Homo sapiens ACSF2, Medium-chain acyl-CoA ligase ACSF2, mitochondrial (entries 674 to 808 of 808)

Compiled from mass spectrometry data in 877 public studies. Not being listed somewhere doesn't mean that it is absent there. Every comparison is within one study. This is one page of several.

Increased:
• day 2 vs day 0 of adipogenic induction, no inhibitor, in human mesenchymal stem cells during induced adipogenic differentiation: 2.6x (n=3)
• 100 nM crenolanib vs DMSO control, in human MOLM-14 acute myeloid leukemia cells: 1.4x (n=3)
• crenolanib plus HPI-1 combination vs DMSO control, in human MOLM-14 acute myeloid leukemia cells: 1.5x (n=3)
• DOT1L inhibitor plus EZH2 inhibitor vs DMSO, in human OCI-Ly18 diffuse large B cell lymphoma cells: 1.5x (n=4)
• DOT1L inhibitor plus EZH2 inhibitor vs DMSO, in human OCI-Ly8 diffuse large B cell lymphoma cells: 1.6x (n=4)
• doxycycline-induced CDS2 knockout vs DMSO vehicle, in human OMM2.5 uveal melanoma cells expressing Cas9 with a doxycycline-inducible CDS2 sgRNA: 1.6x (n=3)
• RMC-7977 (24 h) vs DMSO, in human PANC-1 pancreatic cancer cells: 1.6x (n=3)
• RMC-7977 (168 h) vs DMSO, in human PANC-1 pancreatic cancer cells: 2.3x (n=3)
• day 59 duct-like organoids vs day 13 pancreatic progenitors, in pancreatic cells differentiated in vitro from human embryonic stem cell line HUES8: 3.8x (n=3)
• 500 nM brequinar (7 days) vs DMSO, in human PaTu-8902 pancreatic cancer cells: 1.3x (n=3)
• 5 uM brequinar (24 h) vs DMSO, in human PaTu-8988T pancreatic cancer cells: 1.5x (n=3)
• cisplatin-induced drug-resistant cells vs parental, in single human PC3 prostate cancer cells: 1.6x (n=72)
• day 3 vs day 0 of neuronal induction, 2D culture, in human ReNcell neural stem cells differentiated into neurons: 2.2x (n=2)
• day 8 vs day 0 of neuronal induction, 2D culture, in human ReNcell neural stem cells differentiated into neurons: 2.7x (n=2)
• day 18 vs day 0 of neuronal induction, 2D culture, in human ReNcell neural stem cells differentiated into neurons: 4x (n=2)
• day 3 vs day 0 of neuronal induction, 3D culture, in human ReNcell neural stem cells differentiated into neurons: 1.7x (n=2); this study has 2 more such comparisons
• retinoic acid in 10% FBS for 6 days vs undifferentiated, in human SH-SY5Y neuroblastoma cells: 3.2x (n=3)
• retinoic acid then retinoic acid plus TPA in 10% FBS for 6 days vs undifferentiated, in human SH-SY5Y neuroblastoma cells: 3.5x (n=3)
• retinoic acid then retinoic acid plus TPA in 3% FBS for 6 days vs undifferentiated, in human SH-SY5Y neuroblastoma cells: 2.9x (n=3)
• differentiation for 10 days vs undifferentiated, wild type, in human SH-SY5Y neuroblastoma cells: 2.7x (n=3)
• PIK3R2 siRNA vs nonspecific siRNA, in human SKOV3 ovarian cancer cells: 1.7x (n=3)
• hypoxia vs normoxia, both at pH 6.4, in human SW1222 colorectal cancer cells: 1.5x (n=3)
• chemotherapy vs DMSO, in human SW620 colorectal adenocarcinoma cells expressing HLA-A*03:01: 2x (n=3)
• semantic dementia vs non-demented controls, in laser-microdissected grey matter of temporal cortex from human post-mortem brain: 1.5x (n=22)
• 20 nm ammonium gold nanoparticles (15 µg/mL, 24 h) vs untreated, in undifferentiated human THP-1 monocytic cells: 1.5x (n=3)
• MVA infection with cytosine arabinoside (12 h) vs mock-infected (12 h), in PMA-differentiated human THP-1 macrophages: 1.5x (n=2)
• PMA-differentiated M0 macrophages vs undifferentiated THP-1 monocytes, in PMA-differentiated human THP-1 macrophages vs human THP-1 cells: 3.1x (n=3)
• 10 µM L41 (72 h) vs untreated, in human U251 glioblastoma cells: 1.6x (n=3)
• temozolomide for 3 days vs untreated, in human U251 glioblastoma cells under continuous temozolomide treatment: 1.8x (n=5)
• temozolomide for 6 days vs untreated, in human U251 glioblastoma cells under continuous temozolomide treatment: 2x (n=5)
• temozolomide for 10 days vs untreated, in human U251 glioblastoma cells under continuous temozolomide treatment: 1.7x (n=5)
• temozolomide for 13 days vs untreated, in human U251 glioblastoma cells under continuous temozolomide treatment: 1.8x (n=5)
• TA shRNA knockdown vs no knockdown, both with doxycycline for 9 days, in human WaGa Merkel cell carcinoma cells: 2.1x (n=3)
• aging vs control, in human WI-38 fibroblast cells: 2.4x

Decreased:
• 22Rv1 prostate cancer cells vs benign RWPE-1 cells, both in MEM, in human 22Rv1 prostate cancer cells vs human RWPE-1 benign prostate epithelial cells: 9.7x (n=3)
• dBET6-resistant vs parental, in human A1847 ovarian cancer cells: 3.5x (n=4)
• thalidomide-degrader-resistant vs parental, in human A1847 ovarian cancer cells: 3.8x (n=4)
• Crohn's disease affected area vs control, in ascending colon biopsies from pediatric patients: 2.9x (n=32)
• ulcerative colitis affected area vs control, in ascending colon biopsies from pediatric patients: 4.3x (n=30)
• EBV infection (2 days) vs uninfected, in primary B cells isolated from human peripheral blood and cultured: 2.1x (n=3)
• EBV infection (4 days) vs uninfected, in primary B cells isolated from human peripheral blood and cultured: 3.2x (n=3)
• EBV infection (7 days) vs uninfected, in primary B cells isolated from human peripheral blood and cultured: 2.4x (n=3)
• EBV infection (14 days) vs uninfected, in primary B cells isolated from human peripheral blood and cultured: 1.9x (n=3)
• EBV infection (28 days) vs uninfected, in primary B cells isolated from human peripheral blood and cultured: 1.8x (n=3)
• ARDS survivors (3-6 months after admission) vs healthy controls, in circulating blood neutrophils from adult humans: 3.6x (n=8)
• third trimester vs first trimester, unassisted conception, in blood plasma of women with a live birth after infertility: 2x (n=4)
• 50 µM morphine (24 h) vs untreated, in primary human brain microvascular endothelial cells grown in culture: 1.5x (n=3)
• prototypic OROV BeAn infection vs mock, in brain organoids derived from human induced pluripotent stem cells: 1.9x (n=3)
• 3D culture vs 2D culture, in human C3A hepatocellular carcinoma cells: 2.6x (n=3)
• hESC-macrophage engraftment vs no macrophages, day 3, in engineered cardiac microtissues from human embryonic stem cell-derived cardiomyocytes and fibroblasts: 1.6x (n=7)
• 48 h after BCR stimulation vs before stimulation, in primary chronic lymphocytic leukemia B cells from peripheral blood of patients, cultured ex vivo: 1.7x (n=6)
• 96 h after BCR stimulation vs before stimulation, in primary chronic lymphocytic leukemia B cells from peripheral blood of patients, cultured ex vivo: 2.3x (n=6)
• primary colorectal cancer tumour vs normal colon tissue, in formalin-fixed paraffin-embedded tissue from colorectal cancer patients: 2.2x (n=16)
• colorectal cancer tumor vs adjacent normal tissue, in colon tissue from colorectal cancer patients: 2.5x (n=45)
• inflamed Crohn's disease vs non-IBD control, in colon mucosa from surgical resections of humans: 2.7x (n=8)
• colorectal cancer vs adenoma, in colorectal carcinoma tissue vs colorectal adenoma tissue: 2.2x (n=30)
• colorectal adenocarcinoma vs matched benign colonic mucosa, in colorectal adenocarcinoma tissue of colorectal cancer patients vs colonic mucosa of colorectal cancer patients: 2.9x (n=15)
• UVA irradiation (7 days) vs unirradiated, in primary normal human epidermal keratinocytes (NHEK) expanded in culture: quantified only in control 7 d (n=3)
• cerebral amyloid angiopathy vs non-demented controls (Braak 0-3), in frontal cortex tissue homogenates from human donors: 1.8x (n=5)
• TM9SF2 knockdown vs non-targeting shRNA control, in human H460 lung cancer cells: 1.8x (n=3)
• BRG1 knockout after 8 months vs early time point, in human HCT116 colorectal cancer cells: 2.1x (n=2)
• L444P GCase overexpression vs empty vector, in human Flp-In T-REx HEK293 cells inducibly expressing V5-FLAG-tagged GCase or empty vector: 1.3x (n=2)
• ATP5MG-tFT expression vs no fusion protein, in human HEK293 Flp-In T-REx cells: quantified only in no fusion (n=4)
• HNF4A DNA-binding domain deletion vs wild type, at day 16, in immature hepatocytes (day 16 of differentiation) derived from human embryonic stem cells: 2.1x (n=4)
• elesclomol with CuCl2 vs vehicle (DMSO), in human HT-1080 fibrosarcoma cells: 1.3x (n=3)
• NCGC-6782 (1 µM, 24 h) vs DMSO, in human HT-1080 cells: 2.4x (n=4)
• ulcer edge vs paired non-involved tissue, in ileal biopsies from patients with Crohn's disease: 1.8x (n=8)
• hydrogen peroxide (2 h, lysed 24 h later) vs untreated, in proliferative early-passage human IMR90 lung fibroblasts: 1.6x (n=3)
• iPSC 201B7 vs parental dermal fibroblasts, in human induced pluripotent stem cells 201B7 vs human dermal fibroblasts HDF1388 in culture: 2.4x (n=3)
• lesional vs non-lesional skin of psoriasis patients, in laser-microdissected inner epidermis (excluding stratum corneum) of human skin biopsies: 1.6x (n=8)
• lesional psoriasis skin vs healthy control skin, in laser-microdissected inner epidermis (excluding stratum corneum) of human skin biopsies: 1.7x (n=8)
• passage 0 vs day 17 of differentiation, in human induced pluripotent stem cells differentiated into keratinocytes in culture: 2x (n=5)
• erdafitinib-resistant vs parental, in human JMSU1 bladder cancer cells: 1.5x (n=3)
• chronic BRAF-inhibitor resistant vs parental, both DMSO-treated, in human K029A melanoma cells: 2.4x (n=3)
• pitavastatin plus GGPP vs pitavastatin alone, in BRAF-inhibitor resistant cells, in human K029A melanoma cells: 1.3x (n=3)
• chromophobe renal cell carcinoma tumour vs adjacent healthy kidney tissue, in adjacent non-tumour kidney tissue from patients with chromophobe renal cell carcinoma: 25x (n=10)
• hypoxia (1% O2, 48 h) vs normoxia at day 20, in iPSC-derived kidney organoids at day 20 of differentiation: 2.4x (n=4)
• hypoxia (1% O2, 48 h) then 5-day normoxic recovery vs normoxia at day 25, in iPSC-derived kidney organoids at day 25 of differentiation: 1.6x (n=4)
• day 34 vs day 22 of differentiation, in kidney organoids differentiated from human induced pluripotent stem cells: 1.7x (n=3)
• hepatocellular carcinoma tumor vs adjacent non-tumor tissue, in liver tissue from patients with hepatocellular carcinoma: 1.6x (n=124)
• hepatocellular carcinoma tumor vs matched adjacent non-tumor tissue, in liver tissue of hepatocellular carcinoma patients: 3x (n=8)
• lymphocyte-rich hepatocellular carcinoma vs adjacent normal tissue, in formalin-fixed paraffin-embedded liver tissue from patients with hepatocellular carcinoma: 2.7x (n=13)
• severe alcohol-related hepatitis vs healthy liver, in RIPA-soluble protein fraction of human liver tissue: 2.1x (n=11)
• LNCaP prostate cancer cells vs benign RWPE-1 cells, both in MEM, in human LNCaP prostate cancer cells vs human RWPE-1 benign prostate epithelial cells: 8.4x (n=3)
• lung adenocarcinoma vs matched adjacent normal lung, in surgically resected lung tissue from lung adenocarcinoma patients: 2.8x (n=22)
• lung tumor vs normal tumor-adjacent tissue, in lung tissue of non-small cell lung cancer patients: 1.7x (n=25)
• fibrotic honeycomb airways vs non-fibrotic control airways, in airway cells laser-microdissected from human lung tissue sections: 2.2x (n=6)
• squamous cell carcinoma vs adenocarcinoma, in early-stage non-small cell lung cancer tumours: 1.6x (n=32)
• large cell neuroendocrine carcinoma vs adenocarcinoma, in early-stage non-small cell lung cancer tumours: 1.4x (n=10)
• squamous cell carcinoma vs adenocarcinoma, in primary non-small cell lung tumours from patients: 3.9x (n=24)
• classical Hodgkin lymphoma cells vs small lymphocytic lymphoma cells, in laser-microdissected cells from FFPE lymph node tissue of a patient with composite lymphoma: 3.1x (n=4, technical repeats)
• TGF-β1 (10 days) vs untreated, in human MCF10A cells: 2x (n=2)
• Melbourne Medium vs conventional DMEM, both in 2D culture, in human MDA-MB-231 breast cancer cells: 2x (n=4)
• actinomycin D (18 h) vs untreated, in human MDA-MB-231 breast cancer cells: 2.3x (n=5)
• CX-5461 (18 h) vs untreated, in human MDA-MB-231 breast cancer cells: 2x (n=5)
• formalin-fixed paraffin-embedded vs fresh frozen preservation, in WHO grade I meningioma tumour tissue from patients: 2.1x (n=8)
• CAF-induced MDSC vs immature dendritic cells, in monocyte-derived myeloid cells from healthy human blood donors: 2x (n=3)
• long-term zinc treatment vs untreated, in human PC-3 prostate cancer cells: 1.6x (n=3)
• fragile X syndrome vs control, in neurons differentiated from human pluripotent stem cells: 2.3x (n=4)
• signet ring carcinoma cells vs non-cancerous epithelial cells, in laser-microdissected cells from formalin-fixed prostate tissue of a patient with signet ring cell carcinoma: 9.1x (n=3)
• 48 h after enzymatic dissociation vs undissociated monolayer, in human induced pluripotent stem cell-derived retinal pigment epithelium monolayers: 1.5x (n=3)
• enlarged cells vs contact-inhibited cells, both in palbociclib for 6 days, in human RPE1 cells arrested in G1 with palbociclib: 1.3x (n=3)
• differentiated vs undifferentiated, wild type, in human SH-SY5Y neuroblastoma cells: 2.1x (n=3)
• CPSF6 knockdown vs non-silencing control, both at 37 °C, in human U-2 OS osteosarcoma cells: 1.7x (n=4)
• CPSF6 knockdown vs non-silencing control, both at 39 °C, in human U-2 OS osteosarcoma cells: 1.7x (n=4)
• 32 °C vs 37 °C in non-silencing control cells, in human U-2 OS osteosarcoma cells: 1.9x (n=4)
• 32 °C vs 37 °C in CPSF6 knockdown cells, in human U-2 OS osteosarcoma cells: 1.5x (n=4)

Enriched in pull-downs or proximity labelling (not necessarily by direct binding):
• ATP5A pull-down vs mitochondrial-targeted control, empty vector, DMSO, in streptavidin pull-downs of mitochondrial fractions from human cultured cells expressing TurboID (BF) fusions: 2.4x (n=3)
• anti-SSBP1 antibody vs control IgG, in antibody-guided proximity-labeling pull-downs from human HEK293T cells: 11x (n=3)
• anti-TOMM20 antibody vs control IgG, in antibody-guided proximity-labeling pull-downs from human HEK293T cells: 9.7x (n=3)
• NUDT5-3xFlag pull-down vs untagged control pull-down, in anti-FLAG pull-downs from human HEK293T cells: 2.9x (n=3, technical repeats)
• NUDT5 Y74F-3xFlag pull-down vs untagged control pull-down, in anti-FLAG pull-downs from human HEK293T cells: 2.9x (n=3, technical repeats)
• EV RNA-tagged pull-down vs control, 3 h co-incubation, in RNA-binding protein pull-downs from human Jurkat T cells co-incubated with EVs from RBE cells: 6.5x (n=3)
• LOX-BioID pull-down vs control pull-down, in streptavidin pull-downs from human MDA-MB-468 cells: 5.8x (n=3)

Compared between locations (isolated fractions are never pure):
• primary adipocytes vs stromal vascular fraction, in Homo sapiens: 2.4x higher (n=7)
• blood outgrowth endothelial cells vs umbilical vein endothelial cells, both untreated, in Homo sapiens: 2.9x higher (n=3)
• membrane/organelle fraction vs cytosol, resting cells, in Homo sapiens CD4+ T cells: 6.4x higher (n=3)
• foreskin fibroblasts vs H9 embryonic stem cells, in Homo sapiens: 1.4x higher (n=3)
• immortalized HCMEC/D3 cells vs primary HBMVEC, in Homo sapiens: 1.9x higher (n=3)
• hepatic stellate cells vs hepatocytes, in Homo sapiens: 12x lower (n=3)
• HepG2 cells vs PH5CH hepatocytes, in Homo sapiens: 8.2x higher (n=3)
• HT-29 cells vs iPSCs, in Homo sapiens: 2.4x higher (n=3)
• Huh-7 Lunet hepatoma cells vs HEK293 cells, in Homo sapiens: quantified only in Huh-7 Lunet (n=4)
• KURAMOCHI vs NIHOVCAR3 cells, in Homo sapiens: 2.7x higher (n=6)
• CD44-negative GLAST-negative oligodendrocyte-like cells vs CD44-positive GLAST-positive astrocyte-like cells, in sorted cells of the IDH1-mutant astrocytoma-derived line LGG275 after growth factor withdrawal: 2.3x lower (n=3)
• MCF-7 vs HEK293 cells, in Homo sapiens: 4.6x higher (n=3)
• MoVes vs small EVs, in extracellular vesicles from human MDA-MB-231 breast cancer cells: 16x higher (n=3)
• nucleus vs whole cell input, in human neural stem cells: 3.2x lower (n=4)
• nucleus vs cytosol, in human neural stem cells: 3.5x lower (n=4)
• hSYN1::dTomato+ neurons vs SOX2::EGFP+ progenitors at day 40, in Homo sapiens: 1.7x lower (n=3)
• fibroblast-like synoviocytes vs mesenchymal stromal cells, in Homo sapiens: 1.7x higher (n=5)
• visceral vs subcutaneous adipose tissue, in Homo sapiens: 2.3x higher (n=32)
• whole adipose tissue vs stromal vascular fraction, in Homo sapiens: 1.6x higher (n=7)

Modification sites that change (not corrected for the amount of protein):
• S17 and/or S18 phosphorylation (Q96CM8): DYRK1A(WT)-SFB overexpression vs parental, in human RPE-1 retinal pigment epithelial cells: 1.7x lower (n=4)
• S17 and/or S18 phosphorylation (Q96CM8): kinase-dead DYRK1A(K188R)-SFB vs wild-type DYRK1A-SFB overexpression, in human RPE-1 retinal pigment epithelial cells: 1.7x higher (n=4)